Homo sapiens RERG, Ras-related and estrogen-regulated growth inhibitor

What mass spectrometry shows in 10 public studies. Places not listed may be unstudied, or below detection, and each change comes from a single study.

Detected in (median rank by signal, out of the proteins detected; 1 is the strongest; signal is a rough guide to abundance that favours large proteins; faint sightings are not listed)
breast  #4000 of 7300 (1 study)
synovial membrane  #4300 of 7000 (1 study)
MDA-MB-231 cells  #3900 of 5700 (1 study)
articular chondrocytes  #4600 of 7200 (1 study)
mobilized peripheral blood CD34+ cells  #5500 of 8300 (1 study)
leukemic stem/progenitor cells  #5300 of 7800 (1 study)

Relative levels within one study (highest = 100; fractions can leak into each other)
HCC1187 cells 100, LCC2 cells 54, HCC70 cells 48, MCF7 cells 34, down to SK-BR-3 cells 21
MCF7 cells 100, T47D cells 63, HCC1419 cells 60, BT-20 cells 35, down to SUM149PT cells 21

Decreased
adrenocortical tumour vs normal adrenal tissue, in adrenal gland tissue from children: 2.4-fold (n=32)
triple-negative breast tumor vs matched adjacent non-tumor tissue, in surgically resected breast tissue from patients with triple-negative breast cancer: 2.7-fold (n=9)
large cell carcinoma vs adenocarcinoma, in early-stage non-small cell lung cancer tumours: 1.5-fold (n=22)
co-culture with neural progenitor cells vs spheroids alone, in human MCF-7 breast cancer cells FACS-sorted from 3D spheroids: 3.2-fold (n=4)
tamoxifen-resistant (TAMR) vs parental, both serum-starved and unstimulated, in human MCF7 breast cancer cells: quantified only in parental 0 min (n=3)
long-term estrogen deprivation vs parental regular medium, in human MCF7 breast cancer cells: 2.1-fold (n=3)